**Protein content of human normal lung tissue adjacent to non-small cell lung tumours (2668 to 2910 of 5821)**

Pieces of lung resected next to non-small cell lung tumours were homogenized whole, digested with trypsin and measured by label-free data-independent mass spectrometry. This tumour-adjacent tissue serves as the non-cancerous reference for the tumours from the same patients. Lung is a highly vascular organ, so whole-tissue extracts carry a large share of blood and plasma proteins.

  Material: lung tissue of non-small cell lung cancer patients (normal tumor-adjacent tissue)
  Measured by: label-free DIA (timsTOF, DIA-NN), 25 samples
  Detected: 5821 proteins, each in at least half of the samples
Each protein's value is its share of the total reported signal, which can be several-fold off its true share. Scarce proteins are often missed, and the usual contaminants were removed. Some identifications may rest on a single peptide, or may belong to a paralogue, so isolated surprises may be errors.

Phosphatidylinositol 4-kinase alpha (PI4KA): 34 ppm; CCR4-NOT transcription complex subunit 1 (CNOT1): 34 ppm; Endoribonuclease LACTB2 (LACTB2): 34 ppm; Syntaxin-binding protein 6 (STXBP6): 34 ppm; Insulin-like growth factor-binding protein complex acid labile subunit (IGFALS): 34 ppm; Zinc finger CCCH domain-containing protein 15 (ZC3H15): 34 ppm; UMP-CMP kinase 2, mitochondrial (CMPK2): 34 ppm; Hematopoietic prostaglandin D synthase (HPGDS): 34 ppm; Procollagen-lysine,2-oxoglutarate 5-dioxygenase 1 (PLOD1): 34 ppm; B-cell receptor-associated protein 29 (BCAP29): 34 ppm; Pterin-4-alpha-carbinolamine dehydratase 2 (PCBD2): 34 ppm; Cadherin-11 (CDH11): 34 ppm; Neurabin-2 (PPP1R9B): 34 ppm; Importin subunit alpha-3 (KPNA4): 34 ppm; eIF5-mimic protein 1 (BZW2): 34 ppm; Platelet factor 4 (PF4/PF4V1): 34 ppm.
Arf-GAP domain and FG repeat-containing protein 1 (AGFG1): 34 ppm; SH2/SH3 adapter protein NCK1 (NCK1): 33 ppm; Ubiquitin-like-conjugating enzyme ATG3 (ATG3): 33 ppm; Integrin beta-5 (ITGB5): 33 ppm; Serine/threonine-protein phosphatase PGAM5, mitochondrial (PGAM5): 33 ppm; Transmembrane reductase CYB561D2 (CYB561D2): 33 ppm; RNA 2'-O-methyltransferase FBLL1 (FBLL1/FBL): 33 ppm; Rho guanine nucleotide exchange factor 6 (ARHGEF6): 33 ppm; Rho GTPase-activating protein 25 (ARHGAP25): 33 ppm; Ras-related protein Rap-2c (RAP2C): 33 ppm; Cytochrome c oxidase subunit 6B1 (COX6B1): 33 ppm; Diphosphomevalonate decarboxylase (MVD): 33 ppm; Dolichyl-phosphate beta-glucosyltransferase (ALG5): 33 ppm; Multiple coagulation factor deficiency protein 2 (MCFD2): 33 ppm; TBC1 domain family member 15 (TBC1D15): 33 ppm; Enolase-phosphatase E1 (ENOPH1): 33 ppm.
C-reactive protein (CRP): 33 ppm; COP9 signalosome complex subunit 7a (COPS7A): 33 ppm; 1-phosphatidylinositol 4,5-bisphosphate phosphodiesterase gamma-2 (PLCG2): 33 ppm; 1-acyl-sn-glycerol-3-phosphate acyltransferase beta (AGPAT2): 33 ppm; Sphingosine-1-phosphate lyase 1 (SGPL1): 33 ppm; Selenoprotein P (SELENOP): 33 ppm; Claudin-4 (CLDN4/CLDN3/CLDN6): 33 ppm; NADH dehydrogenase [ubiquinone] 1 alpha subcomplex subunit 5 (NDUFA5): 33 ppm; DnaJ homolog subfamily C member 5 (DNAJC5): 33 ppm; Sorting nexin-18 (SNX18): 33 ppm; Protein argonaute-2 (AGO2): 33 ppm; GTP-binding protein RAD (RRAD): 33 ppm; Serine/arginine repetitive matrix protein 2 (SRRM2): 33 ppm; RNA 3'-terminal phosphate cyclase (RTCA): 33 ppm; Serine protease HTRA2, mitochondrial (HTRA2): 33 ppm; Coiled-coil-helix-coiled-coil-helix domain-containing protein 2 (CHCHD2): 33 ppm.
Glucosamine-6-phosphate deaminase 2 (GNPDA2): 33 ppm; E3 ubiquitin-protein ligase RNF213 (RNF213): 33 ppm; Serine palmitoyltransferase 1 (SPTLC1): 33 ppm; WD40 repeat-containing protein SMU1 (SMU1): 33 ppm; E3 ubiquitin-protein ligase synoviolin (SYVN1): 33 ppm; Splicing factor 1 (SF1): 33 ppm; Bifunctional epoxide hydrolase 2 (EPHX2): 33 ppm; Peptidyl-prolyl cis-trans isomerase G (PPIG): 33 ppm; Enoyl-[acyl-carrier-protein] reductase, mitochondrial (MECR): 33 ppm; Supervillin (SVIL): 33 ppm; Ubiquitin carboxyl-terminal hydrolase 39 (USP39): 33 ppm; Serine/threonine-protein phosphatase 6 catalytic subunit (PPP6C): 33 ppm; Aminoacylase-1 (ACY1): 33 ppm; Exocyst complex component 3 (EXOC3): 33 ppm; Delta(24)-sterol reductase (DHCR24): 33 ppm; GTPase-activating protein and VPS9 domain-containing protein 1 (GAPVD1): 33 ppm.
Pseudouridine-5'-phosphatase (PUDP): 32 ppm; Protein GOLM2 (GOLM2): 32 ppm; Mitogen-activated protein kinase kinase kinase kinase 4 (MAP4K4/MINK1/TNIK): 32 ppm; HLA class II histocompatibility antigen, DQ alpha 2 chain (HLA-DQA2/HLA-DQA1): 32 ppm; Glycerol kinase (GK): 32 ppm; Protein PBDC1 (PBDC1): 32 ppm; Dual specificity mitogen-activated protein kinase kinase 3 (MAP2K3): 32 ppm; Ubiquitin-conjugating enzyme E2 E1 (UBE2E1/UBE2E2): 32 ppm; Constitutive coactivator of PPAR-gamma-like protein 2 (FAM120C/FAM120A): 32 ppm; Antiviral innate immune response effector IFIT1 (IFIT1): 32 ppm; Glutamine synthetase (GLUL): 32 ppm; Formin-like protein 3 (FMNL3/FMNL2): 32 ppm; Macrophage scavenger receptor types I and II (MSR1): 32 ppm; Calcium homeostasis endoplasmic reticulum protein (CHERP): 32 ppm; Guanine nucleotide exchange factor MSS4 (RABIF): 32 ppm; Signal-induced proliferation-associated protein 1 (SIPA1): 32 ppm.
La-related protein 1 (LARP1): 32 ppm; Protein mab-21-like 4 (MAB21L4): 32 ppm; Protein disulfide isomerase CRELD1 (CRELD1): 32 ppm; Voltage-dependent calcium channel subunit alpha-2/delta-1 (CACNA2D1): 32 ppm; Protein mono-ADP-ribosyltransferase PARP14 (PARP14): 32 ppm; Cytoskeleton-associated protein 5 (CKAP5): 32 ppm; Trafficking protein particle complex subunit 6B (TRAPPC6B): 32 ppm; Splicing factor 3B subunit 5 (SF3B5): 32 ppm; Probable cysteine--tRNA ligase, mitochondrial (CARS2): 32 ppm; Junctional adhesion molecule B (JAM2): 32 ppm; MAM domain-containing protein 2 (MAMDC2): 32 ppm; Reticulocalbin-3 (RCN3): 32 ppm; Formin-binding protein 1 (FNBP1): 32 ppm; Hexokinase-2 (HK2): 32 ppm; Cdc42-interacting protein 4 (TRIP10): 32 ppm; Ubiquitin-conjugating enzyme E2 D1 (UBE2D1): 32 ppm.
Superkiller complex protein 2 (SKIC2): 32 ppm; LIM domain-binding protein 3 (LDB3): 32 ppm; Fructosamine-3-kinase (FN3K): 32 ppm; Trafficking protein particle complex subunit 5 (TRAPPC5): 32 ppm; Large ribosomal subunit protein mL40 (MRPL40): 32 ppm; Nucleoporin p54 (NUP54): 32 ppm; Large ribosomal subunit protein eL43 (RPL37A): 32 ppm; Tyrosine-protein kinase HCK (HCK): 32 ppm; Immunoglobulin lambda variable 3-10 (IGLV3-10/IGLV3-25): 32 ppm; PRKC apoptosis WT1 regulator protein (PAWR): 32 ppm; Ubiquitin-associated protein 2-like (UBAP2L): 32 ppm; Lysosomal acid phosphatase (ACP2): 31 ppm; Carboxypeptidase Q (CPQ): 31 ppm; High mobility group nucleosome-binding domain-containing protein 4 (HMGN4): 31 ppm; ATP-dependent RNA helicase DDX18 (DDX18): 31 ppm; COMM domain-containing protein 2 (COMMD2): 31 ppm.
Exocyst complex component 5 (EXOC5): 31 ppm; COP9 signalosome complex subunit 5 (COPS5): 31 ppm; Inositol 1,4,5-trisphosphate-gated calcium channel ITPR2 (ITPR2/ITPR3/ITPR1): 31 ppm; Putative PIP5K1A and PSMD4-like protein (PIPSL/PIP5K1C/PIP5K1A): 31 ppm; Inhibitor of nuclear factor kappa-B kinase-interacting protein (IKBIP): 31 ppm; Immunoglobulin heavy variable 3-49 (IGHV3-49): 31 ppm; Serine/threonine-protein phosphatase 4 catalytic subunit (PPP4C): 31 ppm; Platelet-derived growth factor receptor beta (PDGFRB): 31 ppm; Insulin-degrading enzyme (IDE): 31 ppm; Serpin B8 (SERPINB8): 31 ppm; Disks large homolog 1 (DLG1): 31 ppm; Phosphatidylinositol 3-kinase catalytic subunit type 3 (PIK3C3): 31 ppm; Cation-independent mannose-6-phosphate receptor (IGF2R): 31 ppm; Serine/arginine repetitive matrix protein 1 (SRRM1): 31 ppm; Nuclear pore membrane glycoprotein 210 (NUP210): 31 ppm; TBC1 domain family member 24 (TBC1D24): 31 ppm.
Immunoglobulin lambda variable 9-49 (IGLV9-49): 31 ppm; Ubiquitin-like modifier-activating enzyme 5 (UBA5): 31 ppm; Alpha-1,3/1,6-mannosyltransferase ALG2 (ALG2): 31 ppm; Mothers against decapentaplegic homolog 4 (SMAD4): 31 ppm; RNA-binding protein FXR1 (FXR1): 31 ppm; Cytokine-like nuclear factor N-PAC (GLYR1): 31 ppm; Elongation factor G, mitochondrial (GFM1): 31 ppm; EMILIN-2 (EMILIN2): 31 ppm; Sickle tail protein homolog (KIAA1217): 31 ppm; 72 kDa type IV collagenase (MMP2): 31 ppm; Tyrosine-protein kinase JAK1 (JAK1): 31 ppm; WASH complex subunit 4 (WASHC4): 31 ppm; Pyridoxal-dependent decarboxylase domain-containing protein 1 (PDXDC1): 31 ppm; Rap1 GTPase-GDP dissociation stimulator 1 (RAP1GDS1): 31 ppm; Protein FAM107B (FAM107B): 31 ppm; Multifunctional protein CAD (CAD): 31 ppm.
SWI/SNF-related matrix-associated actin-dependent regulator of chromatin subfamily E member 1 (SMARCE1): 31 ppm; Olfactory receptor 5K3 (OR5K3): 31 ppm; GDP-mannose 4,6 dehydratase (GMDS): 31 ppm; Claudin-18 (CLDN18): 31 ppm; Ras-related protein Rab-22A (RAB22A): 30 ppm; Cullin-1 (CUL1): 30 ppm; GRIP and coiled-coil domain-containing protein 2 (GCC2): 30 ppm; COP9 signalosome complex subunit 8 (COPS8): 30 ppm; Shiftless antiviral inhibitor of ribosomal frameshifting protein (SHFL): 30 ppm; Phospholipid scramblase 3 (PLSCR3): 30 ppm; Superkiller complex protein 3 (SKIC3): 30 ppm; Alkyldihydroxyacetonephosphate synthase, peroxisomal (AGPS): 30 ppm; Double-stranded RNA-binding protein Staufen homolog 1 (STAU1): 30 ppm; DnaJ homolog subfamily C member 10 (DNAJC10): 30 ppm; Band 4.1-like protein 1 (EPB41L1): 30 ppm; Cysteine and histidine-rich domain-containing protein 1 (CHORDC1): 30 ppm.
Aldo-keto reductase family 1 member C2 (AKR1C2/AKR1C1): 30 ppm; CCA tRNA nucleotidyltransferase 1, mitochondrial (TRNT1): 30 ppm; [F-actin]-monooxygenase MICAL1 (MICAL1): 30 ppm; Ras-related protein Rab-33B (RAB33B): 30 ppm; Ribonucleoside-diphosphate reductase subunit M2 B (RRM2B): 30 ppm; Talin-2 (TLN2): 30 ppm; Phosphofurin acidic cluster sorting protein 1 (PACS1): 30 ppm; Peptidyl-prolyl cis-trans isomerase NIMA-interacting 4 (PIN4): 30 ppm; Guanine nucleotide-exchange factor SEC12 (PREB): 30 ppm; Reticulon-2 (RTN2): 30 ppm; DCN1-like protein 1 (DCUN1D1): 30 ppm; Proteasome adapter and scaffold protein ECM29 (ECPAS): 30 ppm; Low affinity immunoglobulin gamma Fc region receptor II-c (FCGR2C): 30 ppm; GTPase IMAP family member 5 (GIMAP5): 30 ppm; Apolipoprotein(a) (LPA): 30 ppm; Ras GTPase-activating protein-binding protein 2 (G3BP2): 30 ppm.
Large ribosomal subunit protein mL45 (MRPL45): 30 ppm; Mitochondrial peptide methionine sulfoxide reductase (MSRA): 30 ppm; Caspase-7 (CASP7): 30 ppm; GDP-fucose protein O-fucosyltransferase 1 (POFUT1): 30 ppm; NADH-ubiquinone oxidoreductase chain 1 (MT-ND1): 30 ppm; Epidermal growth factor receptor (EGFR): 30 ppm; Protein FAM3C (FAM3C): 30 ppm; Eukaryotic translation initiation factor 2A (EIF2A): 30 ppm; Adenosine 5'-monophosphoramidase HINT3 (HINT3): 30 ppm; Uncharacterized protein C1orf198 (C1orf198): 30 ppm; Testis-expressed protein 264 (TEX264): 30 ppm; DnaJ homolog subfamily B member 6 (DNAJB6): 30 ppm; Somatomedin-B and thrombospondin type-1 domain-containing protein (SBSPON): 30 ppm; Pyruvate dehydrogenase phosphatase regulatory subunit, mitochondrial (PDPR): 30 ppm; Protein VAC14 homolog (VAC14): 30 ppm; Aspartate--tRNA ligase, mitochondrial (DARS2): 30 ppm.
Structural maintenance of chromosomes flexible hinge domain-containing protein 1 (SMCHD1): 30 ppm; Maspardin (SPG21): 30 ppm; Protein SGT1 homolog (SUGT1): 30 ppm; Sodium channel protein type 7 subunit alpha (SCN7A): 30 ppm; Mitochondrial-processing peptidase subunit beta (PMPCB): 30 ppm; LIM and senescent cell antigen-like-containing domain protein 3 (LIMS3/LIMS4): 30 ppm; Methylated-DNA--protein-cysteine methyltransferase (MGMT): 30 ppm; Multimerin-1 (MMRN1): 29 ppm; DNA-directed RNA polymerase II subunit RPB1 (POLR2A): 29 ppm; Sulfotransferase 2B1 (SULT2B1): 29 ppm; Protein kinase C and casein kinase substrate in neurons protein 3 (PACSIN3): 29 ppm; Protein Dr1 (DR1): 29 ppm; Hsp70-binding protein 1 (HSPBP1): 29 ppm; Tetraspanin-13 (TSPAN13): 29 ppm; Semaphorin-3B (SEMA3B): 29 ppm; Proto-oncogene tyrosine-protein kinase Src (SRC): 29 ppm.
Phospholipid scramblase 4 (PLSCR4): 29 ppm; Translation initiation factor eIF2B subunit epsilon (EIF2B5): 29 ppm; Vacuolar protein sorting-associated protein 26B (VPS26B): 29 ppm; Signal recognition particle subunit SRP72 (SRP72): 29 ppm; Guanylate kinase (GUK1): 29 ppm; Ubiquitin-related modifier 1 (URM1): 29 ppm; Voltage-gated potassium channel subunit beta-2 (KCNAB2): 29 ppm; Serine/threonine-protein phosphatase 2A 56 kDa regulatory subunit alpha isoform (PPP2R5A): 29 ppm; ER membrane protein complex subunit 8 (EMC8): 29 ppm; Mitochondrial import receptor subunit TOM20 homolog (TOMM20): 29 ppm; AMP deaminase 2 (AMPD2): 29 ppm; N-alpha-acetyltransferase 10 (NAA10): 29 ppm; Protein farnesyltransferase/geranylgeranyltransferase type-1 subunit alpha (FNTA): 29 ppm; Protein phosphatase 1 regulatory subunit 21 (PPP1R21): 29 ppm; Serine/threonine-protein phosphatase 2A catalytic subunit alpha isoform (PPP2CA): 29 ppm; Serine/threonine-protein kinase WNK1 (WNK1): 29 ppm.
Ficolin-3 (FCN3): 29 ppm; Lipopolysaccharide-responsive and beige-like anchor protein (LRBA): 29 ppm; Integrin alpha-8 (ITGA8): 29 ppm; Renin receptor (ATP6AP2): 29 ppm; Nuclear RNA export factor 1 (NXF1): 29 ppm; Syntaxin-5 (STX5): 29 ppm; Metaxin-1 (MTX1): 29 ppm; Caspase-3 (CASP3): 29 ppm; Biotinidase (BTD): 29 ppm; BPTF-associated chromatin complex component 1 (BACC1): 29 ppm; UBX domain-containing protein 6 (UBXN6): 29 ppm; Mechanosensitive cation channel TMEM63A (TMEM63A): 29 ppm; GTP-binding protein 1 (GTPBP1): 29 ppm; Limbic system-associated membrane protein (LSAMP): 29 ppm; PAT complex subunit CCDC47 (CCDC47): 29 ppm; Nuclear factor 1 C-type (NFIC): 29 ppm.
Pre-mRNA 3'-end-processing factor FIP1 (FIP1L1): 29 ppm; Starch-binding domain-containing protein 1 (STBD1): 29 ppm; ADP-ribosylation factor-binding protein GGA1 (GGA1): 29 ppm.